5,6-EET

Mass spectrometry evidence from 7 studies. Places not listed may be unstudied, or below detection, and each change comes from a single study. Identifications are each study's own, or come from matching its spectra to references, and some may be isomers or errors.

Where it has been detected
- blood serum (Mus musculus); 3 studies
- liver (Homo sapiens); 1 study
- blood plasma (Homo sapiens); 1 study
- blood serum (Homo sapiens); 1 study
- heart (Mus musculus); 1 study
- lung (Mus musculus); 1 study